# CTAGE5 cTAGE family member 5 in Homo sapiens

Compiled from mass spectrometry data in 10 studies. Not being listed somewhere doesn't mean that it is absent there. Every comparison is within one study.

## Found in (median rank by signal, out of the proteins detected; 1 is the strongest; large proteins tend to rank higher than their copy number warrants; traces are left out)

- proximal tubular epithelial cells; rank 960 of 6400 (1 study)
- ARPE-19 cells; rank 1200 of 8300 (1 study)
- BT-20 cells; rank 1200 of 8100 (1 study)
- Hs 578T cells; rank 1200 of 5800 (1 study)
- kidney tubular epithelial cells; rank 2000 of 9200 (1 study)
- NALM-6 cells; rank 1900 of 8100 (1 study)
- prefrontal cortex; rank 2300 of 8500 (1 study)
- MDA-MB-468 cells; rank 2300 of 6700 (1 study)
- breast tumor; rank 2900 of 6700 (1 study)
- OKF6/TERT1 cells; rank 2300 of 4100 (1 study)

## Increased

- day 4 of differentiation vs day 0 iPSCs — human Ff-I01 iPSCs differentiated into hepatocyte-like cells in 2D culture — 1.4x (n=2)
- day 7 of differentiation vs day 0 iPSCs — human Ff-I01 iPSCs differentiated into hepatocyte-like cells in 2D culture — 1.6x (n=3)
- day 9 of differentiation vs day 0 iPSCs — human Ff-I01 iPSCs differentiated into hepatocyte-like cells in 2D culture — 1.7x (n=3)
- day 11 of differentiation vs day 0 iPSCs — human Ff-I01 iPSCs differentiated into hepatocyte-like cells in 2D culture — 2.9x (n=3); this study has 3 more such comparisons
- day 59 duct-like organoids vs day 13 pancreatic progenitors — pancreatic cells differentiated in vitro from human embryonic stem cell line HUES8 — 1.9x (n=3)